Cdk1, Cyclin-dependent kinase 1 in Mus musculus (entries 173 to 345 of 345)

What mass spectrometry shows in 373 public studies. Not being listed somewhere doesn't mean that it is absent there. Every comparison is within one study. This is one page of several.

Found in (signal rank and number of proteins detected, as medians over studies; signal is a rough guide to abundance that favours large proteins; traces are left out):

preosteoclasts [no. 2600 of 5600 (1 study)]
colon epithelial cells [no. 2700 of 5800 (4 studies, 360 to 4300)]
ileum [no. 2800 of 6100 (1 study)]
cecum [no. 2400 of 4200 (1 study)]
bone marrow neutrophils [no. 2200 of 3400 (3 studies, 470 to 2500)]
peritoneal macrophages [no. 3200 of 6800 (1 study)]
activated CD4+ T cells [no. 2600 of 4600 (2 studies, 2500 to 2700)]
spinal cord macrophages [no. 3600 of 8400 (1 study)]
cortical neurons (Mus musculus with West Nile virus) [no. 2800 of 4800 (1 study)]
calvarial osteoblasts [no. 2800 of 4800 (1 study)]
stomach [no. 3500 of 7700 (2 studies, 2900 to 4100)]
intestinal epithelial cells [no. 3500 of 7300 (1 study)]
large intestine [no. 3500 of 7300 (1 study)]
paw skin [no. 3600 of 6900 (2 studies, 3500 to 3600)]
intestinal crypts [no. 2700 of 4100 (1 study)]
cultured microglia [no. 3600 of 7000 (1 study)]
blood myeloid cells [no. 3400 of 6000 (1 study)]
proximal colon [no. 3600 of 5900 (1 study)]
distal colon [no. 3700 of 6000 (1 study)]
splenic red pulp macrophages [no. 4500 of 6400 (1 study)]
skeletal muscle [no. 4900 of 7500 (2 studies, 4500 to 5300)]
intestine [no. 5100 of 7800 (2 studies, 4900 to 5300)]
visceral adipose tissue [no. 6000 of 8700 (1 study)]

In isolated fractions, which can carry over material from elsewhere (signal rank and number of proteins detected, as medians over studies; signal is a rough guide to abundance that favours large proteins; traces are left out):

brain endothelial cells, extracellular vesicles [no. 55 of 4900 (1 study)]
RAW264.7 cells, extracellular vesicles [no. 27 of 930 (1 study)]
stem cells, chromatin [no. 220 of 4300 (1 study)]
embryonic stem cells, nuclear extract [no. 220 of 3200 (2 studies, 190 to 240)]
embryonic stem cells, nucleus [no. 320 of 5400 (2 studies, 210 to 420)]
E0771 LM2 cells, plasma membrane [no. 280 of 3300 (1 study)]
C2C12 cells, cytoplasm [no. 470 of 6900 (1 study)]
epiblast stem cells, chromatin [no. 360 of 4000 (1 study)]
SCLC cells, extracellular vesicles [no. 370 of 2300 (1 study)]
T-cell blasts, T-cell immunological synaptosomes [no. 470 of 3300 (1 study)]
embryonic stem cells, cytosol [no. 470 of 3300 (1 study)]
bone marrow, cytoplasm [no. 730 of 7300 (1 study)]
hepatic stellate cells, cytosol [no. 490 of 3100 (1 study)]
early differentiated embryonic stem cells, chromatin [no. 580 of 4200 (1 study)]
MIN6 cells, extracellular vesicles [no. 310 of 1100 (1 study)]
pancreas, soluble fraction [no. 630 of 4000 (1 study)]
embryonic fibroblasts, chromatin gradient fraction 4 [no. 440 of 1900 (1 study)]
iKras PDAC cells, OOPS organic phase [no. 570 of 2800 (1 study)]
mesothelial cells, cytosol [no. 720 of 4200 (1 study)]
small intestinal epithelial cells, cytosol [no. 790 of 4900 (1 study)]
embryonic stem cells, chromatin [no. 690 of 3500 (5 studies, 550 to 740)]
pluripotent stem cells, chromatin [no. 890 of 5600 (1 study)]
pancreatic cancer cells, culture medium [no. 630 of 2800 (1 study)]
J774 macrophages, light membranes [no. 700 of 3100 (1 study)]
T-cell blasts, exosomes [no. 770 of 3500 (1 study)]
mesothelial cells, membranes [no. 1200 of 6000 (1 study)]
MH-S cells, extracellular vesicles [no. 1200 of 4300 (1 study)]
bone marrow, membranes [no. 1700 of 8500 (1 study)]

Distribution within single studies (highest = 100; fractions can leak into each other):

thymus 100, spleen 1
BV-2 cells 100, cultured microglia 8, microglia 1
bone marrow 100, spleen 69, small intestine 20, lung 14, down to stomach 11
fractions of neural stem cells: cytosol 100, whole 54, nucleus 25
fractions of 4T1 cells: small extracellular vesicles 100, blebbisomes 95, large extracellular vesicles 59, motile vesicles 28, down to 2800 g pellet 12

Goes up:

LPS + IL-4 stimulation vs naive, in primary B cells from mouse lymph nodes, activated in culture: quantified only in LPS + IL-4 (n=3)
activated vs naive, in primary B cells from mouse lymph nodes: quantified only in Activated control (n=3)
LPS and IL-4 (24 h) vs naive, in CD19+ B cells sorted from lymph nodes of adult C57BL/6 mice: quantified only in LPS + IL-4 (n=3)
anti-CD40 (40 h) vs naive, in B cells purified from lymph nodes of adult C57BL/6 mice: quantified only in CD40 (n=3)
anti-CD40 + IL-4 (40 h) vs naive, in B cells purified from lymph nodes of adult C57BL/6 mice: quantified only in CD40 + IL-4 (n=3)
anti-IgM (40 h) vs naive, in B cells purified from lymph nodes of adult C57BL/6 mice: quantified only in IgM (n=3)
anti-IgM + anti-CD40 (40 h) vs naive, in B cells purified from lymph nodes of adult C57BL/6 mice: quantified only in IgM + CD40 (n=3); this study has 2 more such comparisons
Spg11 knockout vs wild type, both after LPS priming and intracellular LPS, in 20,000×g organelle pellet of bone marrow-derived macrophages from mice: 1.6× (n=4)
Candida albicans infection (5 days) vs PBS injection, in flow-sorted bone marrow neutrophils of adult mice: 7.8× (n=3)
CD3/CD28 stimulation for 48 h vs not stimulated, Foxk1 knockout, in CD8+ T cells from wild-type mice: 16× (n=4)
DSS colitis vs untreated, in FFPE colon tissue of mice: quantified only in DSS (n=3)
wild-type C. rodentium-attached cells (6 dpi) vs uninfected, in EpCAM+ colonic epithelial cells sorted from distal colon of C57BL/6 mice: 2.2× (n=3)
CRM12 C. rodentium-attached cells (6 dpi) vs uninfected, in EpCAM+ colonic epithelial cells sorted from distal colon of C57BL/6 mice: 2.4× (n=3)
Hpb infection (day 14) vs naive, in mast cell ST2 cKO mice, in duodenum of adult MCPT5Cre x ST2f/f mast cell ST2 conditional knockout mice: 1.8× (n=4)
epiblast-like cells (48 h differentiation) vs naive embryonic stem cells, both wild type, in epiblast-like cells differentiated for 48 h from mouse J1 embryonic stem cells vs naive mouse J1 embryonic stem cells cultured in 2i/LIF: 1.6× (n=3)
48 h vs 0 h, in mouse embryonic stem cell-derived gastruloids: 1.5× (n=3)
extracellular lipid IVa vs extracellular Kdo2-lipid A (1 ng/mL, 24 h), in immortalized bone-marrow-derived macrophages from mice: 1.6× (n=3)
LPS (6 h) vs untreated, in MARCKS knockout cells, in immortalized mouse macrophages with CRISPR MARCKS knockout: 1.6× (n=3)
wild-type Citrobacter rodentium infection vs uninfected, in intestinal epithelial cells isolated from the colon of mice: 2.1× (n=2)
anti-THSD7A IgG vs control IgG, in wild-type mice, in isolated glomeruli of mice: 5.4× (n=7)
2% cholesterol vs none, both Coasy ASO on CDAHFD, in liver of mice: 2.3× (n=6)
CCl4 vs olive oil control, in liver of male C57BL/6 mice: 3.9× (n=3)
hepatocyte-specific Atg7 knockout vs control, in cytoplasmic fraction of livers from 3-month-old C57BL/6 mice: 5×
partial hepatectomy vs control, in liver of mice: 1.8× (n=7)
bleomycin (21 days) vs PBS, in wild type, in lung of adult C57BL/6J mice: 1.3× (n=3)
5 µM MG132 vs DMSO, 8 h, in detergent-insoluble fraction of mouse Neuro-2a neuroblastoma cells: 3.3× (n=3)
Erk1 R84S vs wild-type Erk1, day 3, in NIH3T3 mouse fibroblast stable clones expressing human Erk1: 1.8× (n=3)
postnatal day 15 vs day 10, in oocytes isolated from mouse ovaries: 9.3× (n=6)
cerulein-induced acute pancreatitis vs sham, in pancreas of mice: 1.9× (n=6)
treated vs untreated, in proximal colon of mice: 1.8× (n=8)
Mycobacterium abscessus infection vs uninfected, in microvesicles isolated from culture medium of mouse RAW 264.7 macrophages: 1.7× (n=3)
Ube2h conditional knockout vs wild type, in sorted blood reticulocytes of mice: 1.9× (n=3)
Ube2h conditional knockout (Vav1-Cre) vs wild type, in sorted blood reticulocytes of mice: 1.9× (n=3)
Maea conditional knockout (Vav1-Cre) vs wild type, in sorted blood reticulocytes of mice: 6× (n=2)
Pkp2 conditional knockout vs control, in right ventricle of mice: 1.4× (n=5)
spared nerve injury vs sham surgery, 14 days after, in sciatic nerve of 4-week-old female mice: quantified only in female 4w SNI d14 (n=5)
early pachytene vs zygotene spermatocytes, in sorted male germ cells from mouse testis: 2.6× (n=3)
activated (CD11a-positive) vs control (CD11a-negative) CD4+ T cells, in wild-type mice, in flow-sorted splenic CD4+ T cells from Plasmodium chabaudi-infected mice at day 6 of infection: 5.6× (n=3)
activated (CD11a-positive) vs control (CD11a-negative) CD4+ T cells, in P2rx7 knockout mice, in flow-sorted splenic CD4+ T cells from Plasmodium chabaudi-infected mice at day 6 of infection: 9× (n=3)
Stat3 S727 mutant vs wild type, in in vitro differentiated Th17 T cells from mouse: 3.6× (n=4)

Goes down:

trametinib plus nintedanib (3 days) vs untreated, in secreted proteins in concentrated culture supernatant of mouse 9091 pancreatic cancer cells: 10× (n=3)
trametinib plus nintedanib (7 days) vs untreated, in secreted proteins in concentrated culture supernatant of mouse 9091 pancreatic cancer cells: quantified only in 9091 control (n=3)
Eif4a1 knockout vs wild type, in splenic B cells from Cd23-cre mice activated for 24 h on CD40L-expressing feeder cells with IL-4: 6.2× (n=3)
Myc knockout vs control, in splenic follicular B cells from mice, sorted and activated in culture with anti-IgM and IL-4 for 24 h: 4.3× (n=3)
rapamycin vs no rapamycin, both with anti-IgM + anti-CD40 + IL-4, in primary B cells from mouse lymph nodes, activated in culture: 11× (n=3)
TLR9 ligand added vs none, in wild-type B cells stimulated with anti-IgM and anti-CD40, in splenic CD23+ B cells from mice, purified and stimulated in vitro: 1.3× (n=4)
TLR9 ligand added vs none, in Rock1 knockout B cells stimulated with anti-IgM and anti-CD40, in splenic CD23+ B cells from mice, purified and stimulated in vitro: 1.4× (n=4)
midostaurin (100 nM, 24 h) vs untreated, in subcellular fractions of mouse Ba/F3 cells expressing FLT3-ITD in the juxtamembrane domain: 2.6× (n=3)
blastocyst vs full-grown oocyte, in blastocysts from C57BL/6J female x PWK/PhJ male mice, cultured in vitro from 8-cell embryos vs full-grown oocytes of C57BL/6J female mice: 1.6× (n=2)
mTOR inhibitor (2 days) vs normal E4.5, in single pre-implantation mouse embryos: 1.7× (n=5)
mTOR inhibitor (5 days) vs normal E4.5, in single pre-implantation mouse embryos: 2.3× (n=4)
FOXO inhibitor vs none, both under mTOR inhibitor for 5 days, in single pre-implantation mouse embryos: 1.6× (n=4)
CPT1 inhibitor vs none, both under mTOR inhibitor for 5 days, in single pre-implantation mouse embryos: 1.7× (n=4)
FOXO inhibitor vs none, both with L-carnitine under mTOR inhibitor for 5 days, in single pre-implantation mouse embryos: 1.7× (n=5)
Compound 27 Elovl1 inhibitor (7 days) vs vehicle, in membrane fraction of bone marrow cells from INR leukemic mice co-cultured with bone marrow endothelial cells: 1.9× (n=3)
sorafenib vs DMSO, in C2C12 mouse myotubes: 2.7× (n=3)
C. rodentium-attached vs non-attached cells, wild-type infection at 6 dpi, in EpCAM+ colonic epithelial cells sorted from distal colon of C57BL/6 mice: 2× (n=3)
ZNG1 mutant vs wild type, both with Beng50, in cultured mouse cells with mutant ZNG1 vs cultured mouse cells with wild-type ZNG1: 2.6× (n=4)
Ctu1 knockout vs control, both with 50 nM rapamycin, in mouse EPP2 pancreatic cancer cells with doxycycline-induced Cas9: 1.7× (n=5)
Elp3 knockout vs control, both with 50 nM rapamycin, in mouse EPP2 pancreatic cancer cells with doxycycline-induced Cas9: 1.8× (n=5)
50 nM rapamycin (40 h) vs DMSO in Elp3 knockout cells, in mouse EPP2 pancreatic cancer cells with doxycycline-induced Cas9: 1.6× (n=5)
RDEB vs wild type, 3-4 weeks old, in forepaws of mice: 2× (n=3)
day 4 neutrophils vs day 0 progenitors, control cells, in neutrophils differentiated from mouse Hoxb8 cells for 4 days vs mouse Hoxb8 cell-derived progenitors, before differentiation: 3.8× (n=3)
Pam3CSK4 (100 ng/mL, 6 h) vs untreated, in immortalized bone-marrow-derived macrophages from mice: 2.1× (n=3)
extracellular Kdo2-lipid A (1 ng/mL, 24 h) vs untreated, in immortalized bone-marrow-derived macrophages from mice: 1.6× (n=3)
Pam3CSK4 priming then transfected Kdo2-lipid A vs untreated, in immortalized bone-marrow-derived macrophages from mice: 1.8× (n=3)
differentiated enterocyte-like state (Wnt inhibition with IWP-2) vs crypt-like state (Wnt stimulation with CHIR99021), in mini-gut organoids grown from mouse Lgr5+ intestinal stem cells in Matrigel: 4.2× (n=3)
differentiated (Wnt inhibition, IWP-2) vs crypt-like (Wnt stimulation, CHIR99021), in mini-gut organoids grown in Matrigel from mouse Lgr5+ intestinal stem cells: 4.2× (n=3)
Coxiella burnetii infection vs uninfected, in extracellular vesicles from J774 mouse macrophage cultures: 1.5×
postnatal day 1 vs embryonic day 15.5, wild type, in whole lenses of postnatal day 1 C57BL/6J mice vs whole lenses of embryonic day 15.5 C57BL/6J mice: 2.6× (n=3)
NPLC0393 vs no NPLC0393, both with CCl4, in liver of male C57BL/6 mice: 3.5× (n=3)
4 weeks vs 1 week of age, in liver of C57BL/6J mice: 3.1× (n=10)
Suox knockout vs wild type, in liver of mice: 2.5× (n=5)
p62 T352A knock-in vs p62 wild type, both with hepatocyte Atg7 knockout, in cytoplasmic fraction of livers from 3-month-old C57BL/6 mice: 8.1×
Neisseria OMVs (50 µg/mL, 24 h) vs PBS, in mouse macrophages in culture: 2.8× (n=3)
LPS (100 ng/ml, 24 h) vs untrained, in macrophages differentiated in culture from mouse Hoxb8 progenitors with M-CSF: 4× (n=4)
IL-4 vs untreated, in cultured primary mouse mast cells: 1.6× (n=4)
APP NL-G-F knock-in vs wild type, 6 months old, in CD11b-positive microglia isolated from cerebrum of mice: 1.6× (n=3)
APP NL-G-F knock-in vs wild type, 12 months old, in CD11b-positive microglia isolated from cerebrum of mice: 2.4× (n=3)
4F mini-oocytes (day 21) vs in vivo fully grown oocytes, in oocyte-like cells (mini-oocytes) induced in culture from mouse embryonic stem cells vs fully grown oocytes collected from ovaries of mice: 9.8× (n=3)
8F mini-oocytes (day 21) vs in vivo fully grown oocytes, in oocyte-like cells (mini-oocytes) induced in culture from mouse embryonic stem cells vs fully grown oocytes collected from ovaries of mice: 7.4× (n=3)
E15.5 vs E14, in neocortex lysate of CD-1 mice: 2.7× (n=3)
valinomycin vs vehicle, in mouse NIH-3T3 fibroblasts: quantified only in DMSO control (n=3)
cycloheximide vs control, in mouse NIH/3T3 fibroblasts: 2.1× (n=4)
postnatal day 5 vs day 2, in oocytes isolated from mouse ovaries: 3.3× (n=6)
ERK inhibitor (24 h) vs DMSO, in primary myoblasts isolated from mouse gastrocnemius muscle and expanded in culture: 6.6× (n=3)
IFN-γ and LPS (24 h) vs untreated, in mouse RAW264.7 macrophage cell line: 2.9× (n=3, technical repeats)
LPS vs untreated, in ROSA control knockout cells, in RAW264.7-Dox-Cas9 mouse macrophage cells with Cas9 induced by doxycycline: 1.8× (n=3)
round spermatids vs late diplotene spermatocytes, in sorted male germ cells from mouse testis: 2.2× (n=3)
cligosiban vs vehicle gel, both with imiquimod, in back skin of adult mice: 1.6× (n=6)
4 weeks vs 1 week of age, in spleen of C57BL/6J mice: 2.8× (n=10)
8 weeks vs 4 weeks of age, in spleen of C57BL/6J mice: 2.5× (n=10)

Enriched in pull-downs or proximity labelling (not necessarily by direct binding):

TurboID-expressing cells vs untransduced cells, both with biotin and PBS, in streptavidin pull-downs of biotinylated proteins from BV-2 mouse microglia expressing TurboID alone vs streptavidin pull-downs of biotinylated proteins from untransduced BV-2 mouse microglia: quantified only in TurboID PBS (n=3)
Klf2 pull-down vs control pull-down, in nuclear extracts of mouse embryonic stem cells incubated with beads: 5× (n=2, technical repeats)
DPPA3-FLAG anti-FLAG pull-down vs control IgG, in anti-FLAG pull-downs from formaldehyde-crosslinked doxycycline-inducible Dppa3-FLAG mouse embryonic stem cells: 4.1× (n=3)

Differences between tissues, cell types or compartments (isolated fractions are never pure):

MoVes vs small EVs, in extracellular vesicles from mouse 4T1 breast cancer cells: 3.3× lower (n=3)
MoVes vs large EVs, in extracellular vesicles from mouse 4T1 breast cancer cells: 2.5× lower (n=3)
CD11b-high vs CD11b-low precursors, both from control mice, in Mus musculus bone marrow monocytes: 1.5× lower (n=4)
nucleus vs whole cell input, in mouse neural stem cells: 2.1× lower (n=4)
nucleus vs cytosol, in mouse neural stem cells: 3.9× lower (n=4)
TIS vs parental cell lysate, in Mus musculus T-cell blasts: 1.5× higher (n=3)
exosomes vs parental cell lysate, in Mus musculus T-cell blasts: 2.8× lower (n=3)
thymus vs spleen, in Mus musculus: 120× higher (n=3)

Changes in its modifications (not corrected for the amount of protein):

T14 phosphorylation (P11440): TCR stimulation (120 s) vs unstimulated, in short-term expanded primary CD4+ T cells from mouse lymph nodes and spleen: 1.6× lower (n=3)
T14 phosphorylation (P11440): Slk shRNA knockdown vs control lentivirus, in cultured primary cortical neurons from mouse embryos, transduced with lentivirus: 1.7× lower (n=5)
T14 phosphorylation (P11440): etoposide (0.5 µM, 4 h) vs untreated, in mouse embryonic stem cells grown in SILAC medium: 1.7× higher (n=2)
T14 phosphorylation (P11440): day 3 vs day 1 after plating, wild-type Erk1, in mouse NIH3T3 cell clones stably expressing human Erk1: 2.6× lower (n=3)
T14 phosphorylation (P11440): day 3 vs day 1 after plating, Erk1 R84H, in mouse NIH3T3 cell clones stably expressing human Erk1: 2.1× lower (n=3)
T14 phosphorylation (P11440): Fgfr2 lacking exon 18 vs full-length Fgfr2, in mouse NMuMG mammary epithelial cells stably expressing the indicated construct: 1.6× higher (n=4)
T161 phosphorylation (P11440): etoposide (0.5 µM, 4 h) vs untreated, in mouse embryonic stem cells grown in SILAC medium: 1.5× higher (n=2)
T161 phosphorylation (P11440): day 3 vs day 1 after plating, Erk1 R84S, in mouse NIH3T3 cell clones stably expressing human Erk1: 2.1× lower (n=3)
Y15 phosphorylation (P11440): TCR stimulation (30 s) vs unstimulated, in short-term expanded primary CD4+ T cells from mouse lymph nodes and spleen: 1.8× lower (n=3)
Y15 phosphorylation (P11440): 450 mOsm/l medium vs 350 mOsm/l control, both at 37 °C, in quiescent primary lung fibroblasts from mice, grown to confluence in culture: 2.3× lower (n=2)
Y15 phosphorylation (P11440): day 3 vs day 1 after plating, wild-type Erk1, in mouse NIH3T3 cell clones stably expressing human Erk1: 2.5× lower (n=3)
Y15 phosphorylation (P11440): day 3 vs day 1 after plating, Erk1 R84H, in mouse NIH3T3 cell clones stably expressing human Erk1: 1.8× lower (n=3)
Y15 phosphorylation (P11440): Fgfr2 lacking exon 18 overexpression vs GFP, in mouse NMuMG mammary epithelial cells stably expressing the indicated construct: 1.6× lower (n=4)
Y19 phosphorylation (P11440): TCR stimulation (120 s) vs unstimulated, in short-term expanded primary CD4+ T cells from mouse lymph nodes and spleen: 1.9× lower (n=3)